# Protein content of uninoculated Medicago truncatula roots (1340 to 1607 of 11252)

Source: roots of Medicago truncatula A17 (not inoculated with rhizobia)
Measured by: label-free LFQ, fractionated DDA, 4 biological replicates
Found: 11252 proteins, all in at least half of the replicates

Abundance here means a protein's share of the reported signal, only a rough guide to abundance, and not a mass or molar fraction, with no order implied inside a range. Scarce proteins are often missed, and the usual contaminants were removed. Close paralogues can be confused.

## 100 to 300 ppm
{"Id": 11405158, "Description": "Prefoldin"}
{"Id": 11405162, "Description": "Mannose-1-phosphate guanylyltransferase-like protein"}
{"Id": 11405379, "Description": "Prefoldin"}
{"Id": 11405822, "Description": "Multi-copper oxidase-like protein"}
{"Id": 11406616, "Description": "Cinnamoyl-CoA reductase"}
{"Id": 11406760, "Description": "Protease inhibitor/seed storage/LTP family protein"}
{"Id": 11407145, "Description": "Peroxidase"}
{"Id": 11407456, "Description": "NOP56-like pre RNA processing ribonucleoprotein"}
{"Id": 11407659, "Description": "Multidrug resistance protein ABC transporter family protein"}
{"Id": 11407697, "Description": "PPR containing plant-like protein"}
{"Id": 11408124, "Description": "LRR receptor-like kinase"}
{"Id": 11408152, "Description": "CAAX prenyl protease"}
{"Id": 11408667, "Description": "Putative alcohol dehydrogenase"}
{"Id": 11408942, "Description": "SAP domain protein"}
{"Id": 11410328, "Description": "Delta-1-pyrroline-5-carboxylate synthase"}
{"Id": 11410649, "Description": "NAD(P)H:quinone oxidoreductase, type IV protein"}
{"Id": 11411112, "Description": "AP-1 complex subunit gamma"}
{"Id": 11411905, "Description": "Ubiquitin carboxyl-terminal hydrolase"}
{"Id": 11412497, "Description": "Glucan endo-1,3-beta-glucosidase, basic protein"}
{"Id": 11412506, "Description": "Putative GOSR2/Membrin/Bos1"}
{"Id": 11413936, "Description": "RNA-binding (RRM/RBD/RNP motif) family protein"}
{"Id": 11414418, "Description": "Ferredoxin--NADP reductase, chloroplastic"}
{"Id": 11414560, "Description": "60S ribosomal protein L13a-4"}
{"Id": 11414595, "Description": "Calcium-dependent lipid-binding (CaLB domain) family protein"}
{"Id": 11414639, "Description": "Dihydroorotate dehydrogenase family protein"}
{"Id": 11416069, "Description": "ATP synthase epsilon chain"}
{"Id": 11417135, "Description": "Phenylalanyl-tRNA synthetase alpha chain, putative"}
{"Id": 11417509, "Description": "Putative adenylylsulfatase"}
{"Id": 11417590, "Description": "Receptor-like kinase, putative"}
{"Id": 11417630, "Description": "Leucine zipper transcription factor"}
{"Id": 11417697, "Description": "NADPH:quinone oxidoreductase-like protein"}
{"Id": 11418333, "Description": "Enoyl-CoA hydratase/isomerase family protein"}
{"Id": 11418456, "Description": "Heavy metal transport/detoxification superfamily protein"}
{"Id": 11418666, "Description": "Actin-related protein ARP4"}
{"Id": 11419257, "Description": "AP complex subunit sigma"}
{"Id": 11419421, "Description": "Dolichyl-diphosphooligosaccharide--protein glycosyltransferase subunit 1"}
{"Id": 11419692, "Description": "Cysteine desulfurase-like protein"}
{"Id": 11419922, "Description": "Germin-like protein"}
{"Id": 11420239, "Description": "Embryo-specific protein"}
{"Id": 11420367, "Description": "Putative K domain-containing protein"}
{"Id": 11420386, "Description": "Lipase"}
{"Id": 11420392, "Description": "Macrophage migration inhibition factor-like protein"}
{"Id": 11420575, "Description": "3-dehydroquinate synthase"}
{"Id": 11421237, "Description": "Putative chaperonin Cpn60/TCP-1 family, groEL-like apical domain, groEL-like equatorial"}
{"Id": 11421390, "Description": "Putative ribose-5-phosphate isomerase"}
{"Id": 11421539, "Description": "Mago nashi family, integral exon junction complex protein"}
{"Id": 11422146, "Description": "Protein transport protein Sec61 subunit beta"}
{"Id": 11422557, "Description": "Polygalacturonase/glycoside hydrolase family protein"}
{"Id": 11422570, "Description": "Peptidyl-prolyl cis-trans isomerase"}
{"Id": 11422592, "Description": "Wall-associated receptor kinase-like protein"}
{"Id": 11422623, "Description": "Eukaryotic translation initiation factor 3 subunit I"}
{"Id": 11423244, "Description": "Putative K domain-containing protein"}
{"Id": 11424497, "Description": "Glycosyltransferase"}
{"Id": 11424728, "Description": "Porin/voltage-dependent anion-selective channel protein"}
{"Id": 11424908, "Description": "Beta-xylosidase/alpha-L-arabinofuranosidase-like protein"}
{"Id": 11425041, "Description": "Complex I subunit"}
{"Id": 11425503, "Description": "UMP-CMP kinase"}
{"Id": 11425703, "Description": "1-aminocyclopropane-1-carboxylate oxidase"}
{"Id": 11425778, "Description": "Serine/threonine-protein phosphatase 2A 55 kDa regulatory subunit B"}
{"Id": 11426135, "Description": "Polyketide cyclase/dehydrase and lipid transporter"}
{"Id": 11426730, "Description": "Alpha/beta fold hydrolase"}
{"Id": 11426878, "Description": "Vacuolar proton pump subunit B"}
{"Id": 11427245, "Description": "LURP-one-like protein"}
{"Id": 11427648, "Description": "Calcium-dependent phosphotriesterase superfamily protein"}
{"Id": 11428132, "Description": "Chitinase"}
{"Id": 11428365, "Description": "Putative sm-like protein Lsm6/SmF"}
{"Id": 11429244, "Description": "Octicosapeptide/Phox/Bem1p"}
{"Id": 11429600, "Description": "Nuclear movement family protein"}
{"Id": 11429655, "Description": "NADPH--cytochrome P450 reductase"}
{"Id": 11430135, "Description": "Palmitoyl protein thioesterase family protein"}
{"Id": 11431046, "Description": "Leukotriene A-4 hydrolase-like protein"}
{"Id": 11431403, "Description": "NADH:ubiquinone oxidoreductase protein"}
{"Id": 11431881, "Description": "Pyruvate kinase"}
{"Id": 11432262, "Description": "Superoxide dismutase"}
{"Id": 11432355, "Description": "Glutathione S-transferase"}
{"Id": 11433980, "Description": "ARO1-like protein 1"}
{"Id": 11434759, "Description": "Glycosyltransferase"}
{"Id": 11434792, "Description": "Carbohydrate-binding-like fold protein"}
{"Id": 11434875, "Description": "Chlorophyll a-b binding protein, chloroplastic"}
{"Id": 11434979, "Description": "Eukaryotic translation initiation factor 4E"}
{"Id": 11435209, "Description": "Putative nucleotide-binding alpha-beta plait domain-containing protein"}
{"Id": 11435602, "Description": "Acyl-coenzyme A oxidase"}
{"Id": 11436410, "Description": "Putative pyruvate decarboxylase"}
{"Id": 11436648, "Description": "Microtubule associated protein, MAP65/ASE1 family protein"}
{"Id": 11437047, "Description": "Glutathione S-transferase, amino-terminal domain protein"}
{"Id": 11437707, "Description": "Nucleosome/chromatin assembly factor group protein"}
{"Id": 11437801, "Description": "Polygalacturonase inhibitor protein"}
{"Id": 11438087, "Description": "Amidophosphoribosyltransferase"}
{"Id": 11438745, "Description": "Putative transferase, protein kinase NAK family"}
{"Id": 11438799, "Description": "Clathrin assembly plant-like protein, putative"}
{"Id": 11438922, "Description": "Glutaredoxin C1"}
{"Id": 11439434, "Description": "Ectonucleotide pyrophosphatase/phosphodiesterase"}
{"Id": 11439526, "Description": "Xyloglucan endotransglucosylase/hydrolase"}
{"Id": 11440167, "Description": "RuvB-like helicase"}
{"Id": 11440429, "Description": "Adenylosuccinate synthetase, chloroplastic"}
{"Id": 11440696, "Description": "ALG2-interacting protein X"}
{"Id": 11440704, "Description": "Proteasome subunit alpha type"}
{"Id": 11440760, "Description": "Receptor-like kinase"}
{"Id": 11441204, "Description": "DUF3411 domain protein"}
{"Id": 11441351, "Description": "Trafficking protein particle complex subunit"}
{"Id": 11442229, "Description": "Lamin-B receptor of tudor domain protein"}
{"Id": 11442326, "Description": "E3 ubiquitin-protein ligase UPL1-like protein"}
{"Id": 11442340, "Description": "Carboxy-terminal TIM barrel domain enolase"}
{"Id": 11444866, "Description": "Enhancer of mRNA-decapping-like protein"}
{"Id": 11444984, "Description": "Dihydroorotase"}
{"Id": 11445527, "Description": "Phosphoinositide phosphatase SAC4"}
{"Id": 11445793, "Description": "Monoglyceride lipase-like protein"}
{"Id": 11445818, "Description": "Xylose isomerase"}
{"Id": 11446584, "Description": "Putative primosome PriB/single-strand DNA-binding protein"}
{"Id": 25481755, "Description": "Rab GTPase-like protein G3A"}
{"Id": 25482164, "Description": "Proteasome subunit alpha type"}
{"Id": 25482186, "Description": "Small RNA degrading nuclease"}
{"Id": 25482459, "Description": "Aldehyde dehydrogenase"}
{"Id": 25482642, "Description": "Tobamovirus multiplication-like protein"}
{"Id": 25482660, "Description": "Gibberellin 2-beta-dioxygenase"}
{"Id": 25483218, "Description": "Acyl-CoA N-acyltransferase (NAT) family protein"}
{"Id": 25483460, "Description": "Putative tyrosine--tRNA ligase"}
{"Id": 25483614, "Description": "Pectinesterase"}
{"Id": 25483945, "Description": "Carbonic anhydrase"}
{"Id": 25484646, "Description": "PITH domain plant protein"}
{"Id": 25485115, "Description": "ATP sulfurylase"}
{"Id": 25485126, "Description": "Aluminum induced protein with YGL and LRDR motif protein"}
{"Id": 25485242, "Description": "Oligosaccharide transporter"}
{"Id": 25485386, "Description": "Glycosyltransferase"}
{"Id": 25485608, "Description": "D-glycerate dehydrogenase/hydroxypyruvate reductase"}
{"Id": 25485726, "Description": "Beta-hexosaminidase"}
{"Id": 25486073, "Description": "Putative serine incorporator/TMS membrane protein"}
{"Id": 25486607, "Description": "Putative plant SNARE-like protein"}
{"Id": 25487286, "Description": "Putative 2-alkenal reductase (NAD(P)(+))"}
{"Id": 25488009, "Description": "4-coumarate:CoA ligase-like protein"}
{"Id": 25488127, "Description": "Multidrug resistance protein ABC transporter family protein"}
{"Id": 25489527, "Description": "Putative sieve element occlusion"}
{"Id": 25489620, "Description": "Heat shock 70 kDa protein"}
{"Id": 25489734, "Description": "ENTH/VHS/GAT family protein"}
{"Id": 25490120, "Description": "Putative tocopherol cyclase"}
{"Id": 25490244, "Description": "WAT1-related protein"}
{"Id": 25491242, "Description": "60S ribosomal protein L7"}
{"Id": 25491302, "Description": "DEAD-box ATP-dependent RNA helicase-like protein"}
{"Id": 25491331, "Description": "3-isopropylmalate dehydratase, small subunit"}
{"Id": 25491632, "Description": "Pectinesterase"}
{"Id": 25491863, "Description": "Calmodulin-binding protein, putative"}
{"Id": 25492521, "Description": "Import inner membrane translocase protein"}
{"Id": 25492817, "Description": "Centromere/microtubule-binding protein"}
{"Id": 25492968, "Description": "Emp24/gp25L/p24 family protein"}
{"Id": 25493289, "Description": "Beta-xylosidase/alpha-L-arabinofuranosidase-like protein"}
{"Id": 25493354, "Description": "Reticuline oxidase-like protein"}
{"Id": 25493356, "Description": "Reticuline oxidase-like protein"}
{"Id": 25493524, "Description": "Casein kinase II subunit alpha-like protein"}
{"Id": 25493549, "Description": "Putative tetraspanin/Peripherin"}
{"Id": 25494077, "Description": "Dihydrolipoamide acetyltransferase component of pyruvate dehydrogenase complex"}
{"Id": 25494183, "Description": "Mediator of RNA polymerase II transcription subunit 20"}
{"Id": 25495074, "Description": "Elongation factor Ts, mitochondrial"}
{"Id": 25495350, "Description": "Malonyl-CoA:isoflavone 7-O-glucoside malonyltransferase"}
{"Id": 25496773, "Description": "Glutathione S-transferase"}
{"Id": 25496982, "Description": "Phosphotransferase"}
{"Id": 25498170, "Description": "DUF538 family protein"}
{"Id": 25498171, "Description": "40S ribosomal protein S6"}
{"Id": 25498485, "Description": "OSBP(Oxysterol-binding protein)-related protein 4C"}
{"Id": 25498524, "Description": "2OG-Fe(II) oxygenase family oxidoreductase"}
{"Id": 25498527, "Description": "Putative tetratricopeptide-like helical domain-containing protein"}
{"Id": 25498637, "Description": "Glutathione S-transferase, amino-terminal domain protein"}
{"Id": 25498652, "Description": "Laccase"}
{"Id": 25498671, "Description": "Chaperone dnaJ-like protein"}
{"Id": 25499307, "Description": "Diaminopimelate epimerase"}
{"Id": 25499390, "Description": "Putative transcription factor C3H family"}
{"Id": 25499572, "Description": "Nuclear pore localization protein NPL4"}
{"Id": 25499641, "Description": "Eukaryotic translation initiation factor 3 subunit D"}
{"Id": 25499987, "Description": "Oxygen-evolving enhancer protein"}
{"Id": 25500060, "Description": "Nuclear RNA-binding-like protein"}
{"Id": 25500192, "Description": "NADH dehydrogenase [ubiquinone] 1 alpha subcomplex subunit 12"}
{"Id": 25500841, "Description": "Mitogen-activated protein kinase"}
{"Id": 25501009, "Description": "4-hydroxy-tetrahydrodipicolinate synthase"}
{"Id": 25501936, "Description": "Acyl-coenzyme A oxidase"}
{"Id": 25502226, "Description": "Kinesin light chain"}
{"Id": 25502531, "Description": "Putative nucleotide-binding alpha-beta plait domain-containing protein"}
{"Id": 25502673, "Description": "Indole-3-acetic acid-amido synthetase"}
{"Id": 25502900, "Description": "Multi-copper oxidase-like protein"}
{"Id": "A0A072TMU4", "Description": "Inactive purple acid phosphatase-like protein"}
{"Id": "A0A072TX02", "Description": "3-hydroxyisobutyryl-CoA hydrolase-like protein"}
{"Id": "A0A072U236", "Description": "ATP-dependent DNA ligase"}
{"Id": "A0A072U553", "Description": "Calcium-dependent phospholipid-binding copine family protein"}
{"Id": "A0A072U7F9", "Description": "Histidinol-phosphate aminotransferase"}
{"Id": "A0A072U7K6", "Description": "Nuclear matrix constituent-like protein"}
{"Id": "A0A072UMJ2", "Description": "Multi-copper oxidase-like protein"}
{"Id": "A0A072UNZ9", "Description": "Epoxide hydrolase-like protein"}
{"Id": "A0A072UPX8", "Description": "Endoplasmic reticulum transmembrane protein"}
{"Id": "A0A072URE6", "Description": "Anamorsin homolog"}
{"Id": "A0A072USG4", "Description": "Cullin 3B"}
{"Id": "A0A072USG5", "Description": "AFG1-family ATPase"}
{"Id": "A0A072UXQ5", "Description": "DNA-binding bromodomain protein"}
{"Id": "A0A072UYC8", "Description": "Proteasome activator complex subunit-like protein"}
{"Id": "A0A072UYP6", "Description": "Actin filament bundling protein P-115-ABP"}
{"Id": "A0A072V1Y6", "Description": "NAD-dependent epimerase/dehydratase family protein"}
{"Id": "A0A072V2M1", "Description": "Farnesylcysteine lyase"}
{"Id": "A0A072V2Z0", "Description": "ER membrane protein complex subunit-like protein"}
{"Id": "A0A072V6U4", "Description": "Imidazole glycerol phosphate synthase hisHF"}
{"Id": "A0A072VB67", "Description": "Protein phosphatase 2C-like protein"}
{"Id": "A0A072VCL6", "Description": "Putative SIT4 phosphatase-associated protein family"}
{"Id": "A0A072VEQ0", "Description": "Integrin-linked kinase family protein"}
{"Id": "A0A072VIQ3", "Description": "Putative transcription factor C3H family"}
{"Id": "A0A072VQ92", "Description": "Tyrosine phosphatase"}
{"Id": "A0A072VQG9", "Description": "Class IV aminotransferase"}
{"Id": "A0A072VR91", "Description": "Coatomer subunit delta"}
{"Id": "A0A072VRY1", "Description": "Callose synthase-like protein"}
{"Id": "A0A072VTY6", "Description": "Calmodulin-domain kinase CDPK protein"}
{"Id": "A2Q2Z0", "Description": "Putative S-adenosyl-L-methionine-dependent methyltransferase"}
{"Id": "AKT1", "Description": "Inwardly rectifying potassium channel subunit"}
{"Id": "B7FHU0", "Description": "Methyltransferase"}
{"Id": "B7FKV5", "Description": "Putative vesicle-associated membrane-protein-associated protein"}
{"Id": "G7ID84", "Description": "Long chain acyl-CoA synthetase 7, peroxisomal protein"}
{"Id": "G7IHR1", "Description": "Glycoside hydrolase family 1 protein"}
{"Id": "G7II96", "Description": "Topless-like protein"}
{"Id": "G7ILC2", "Description": "Ubiquitin thioesterase"}
{"Id": "G7ILG6", "Description": "Secretory carrier-associated membrane protein"}
{"Id": "G7ITQ0", "Description": "AAA-type ATPase family protein"}
{"Id": "G7J2E9", "Description": "Prephenate dehydrogenase"}
{"Id": "G7J568", "Description": "Divalent cation tolerance protein, CutA1 family protein"}
{"Id": "G7J5Y4", "Description": "Glyceraldehyde-3-phosphate dehydrogenase"}
{"Id": "G7J9K5", "Description": "1-aminocyclopropane-1-carboxylate oxidase"}
{"Id": "G7JJV9", "Description": "Fructose-bisphosphate aldolase"}
{"Id": "G7JKH0", "Description": "Acyl-protein thioesterase, putative"}
{"Id": "G7JMQ8", "Description": "AMSH-like ubiquitin thioesterase-like protein"}
{"Id": "G7JT41", "Description": "Phenylalanyl-tRNA synthetase beta chain"}
{"Id": "G7JTF5", "Description": "Aldo/keto reductase family oxidoreductase"}
{"Id": "G7JTH4", "Description": "Caffeic acid O-methyltransferase"}
{"Id": "G7JTZ5", "Description": "Aldo/keto reductase family oxidoreductase"}
{"Id": "G7JXK2", "Description": "Vacuolar protein sorting-associated protein 35"}
{"Id": "G7JYY7", "Description": "Glutamate-glyoxylate aminotransferase"}
{"Id": "G7JZX7", "Description": "Clathrin-adaptor medium chain AP-2"}
{"Id": "G7K3N3", "Description": "Lactoylglutathione lyase/glyoxalase I family protein"}
{"Id": "G7KC66", "Description": "Putative xaa-Pro aminopeptidase"}
{"Id": "G7KRL3", "Description": "Calreticulin"}
{"Id": "G7KTP8", "Description": "Nitrogen regulatory protein P-II"}
{"Id": "G7L3I4", "Description": "Phosphomannomutase"}
{"Id": "G7L7J8", "Description": "Lipoxygenase"}
{"Id": "G7L854", "Description": "Putative major facilitator, sugar transporter, major facilitator superfamily"}
{"Id": "G7LBF4", "Description": "Dynamin-like protein 1E"}
{"Id": "G7LEN2", "Description": "Cinnamyl alcohol dehydrogenase"}
{"Id": "G7LG19", "Description": "Prefoldin"}
{"Id": "G7LHY5", "Description": "Serine/threonine-protein phosphatase"}
{"Id": "GSA", "Description": "Glutamate 1-semialdehyde aminotransferase"}
{"Id": "IAR32", "Description": "Auxin conjugate hydrolase"}
{"Id": "MAT3", "Description": "Anthocyanin 5-aromatic acyltransferase"}
{"Id": "MtN5", "Description": "Lipid transfer protein"}
{"Id": "MTR_1g090773", "Description": "Binding to TOMV RNA 1L (Long form) protein"}
{"Id": "MTR_1g095660", "Description": "26S proteasome regulatory complex protein"}
{"Id": "MTR_2g035440", "Description": "Haloacid dehalogenase-like hydrolase domain protein"}
{"Id": "MTR_2g045080", "Description": "Acyl-CoA thioesterase"}
{"Id": "MTR_2g062600", "Description": "Non-specific lipid-transfer protein"}
{"Id": "MTR_2g070420", "Description": "Peroxisomal (S)-2-hydroxy-acid oxidase GLO1"}
{"Id": "MTR_3g092580", "Description": "Pre-mRNA-splicing factor SF2-like protein"}
{"Id": "MTR_4g005830", "Description": "MAP kinase kinase"}
{"Id": "MTR_4g051270", "Description": "Ribulose bisphosphate carboxylase large chain domain protein"}
{"Id": "MTR_4g074950", "Description": "Enoyl-acyl-carrier reductase"}
{"Id": "MTR_4g099470", "Description": "RAB GTPase-like protein A2D"}
{"Id": "MTR_4g125970", "Description": "DEAD-box ATP-dependent RNA helicase"}
{"Id": "MTR_5g096420", "Description": "Calcineurin B-like protein"}
{"Id": "MTR_6g069685", "Description": "Ketose-bisphosphate aldolase class-II family protein"}
{"Id": "MTR_7g092810", "Description": "Putative cyclase-associated protein CAP/septum formation inhibitor MinC"}
{"Id": "MTR_8g009110", "Description": "1-aminocyclopropane-1-carboxylate oxidase-like protein"}
{"Id": "MTR_8g028080", "Description": "Ribonuclease T2 family protein"}
{"Id": "MTR_8g092670", "Description": "Uncharacterized protein"}
{"Id": "psbC", "Description": "Photosystem II CP43 reaction center protein"}
{"Id": "psbD", "Description": "Photosystem II D2 protein"}
{"Id": "Q2HTL9", "Description": "Mevalonate kinase"}
{"Id": "Q32YB5", "Description": "AGC family Serine/Threonine kinase family protein"}
{"Id": "Q6XQM5", "Description": "Nicotinate phosphoribosyltransferase"}
{"Id": "SERK2", "Description": "Putative transferase, protein kinase RLK-Pelle-LRR-II family"}